**Insc Protein inscuteable homolog, Mus musculus [Q3HNM7]**

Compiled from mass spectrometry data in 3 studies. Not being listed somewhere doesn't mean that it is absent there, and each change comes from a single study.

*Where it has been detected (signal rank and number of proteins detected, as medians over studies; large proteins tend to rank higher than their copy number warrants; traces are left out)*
  lung tumor  no. 2700 of 4400 (1 study)

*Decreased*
  DSS colitis day 80 vs healthy [decellularized extracellular matrix of colon from mice]: 3-fold (n=5)
  14-week-old vs 4-week-old females [sciatic nerve of C57BL/6J mice]: 1.9-fold (n=3)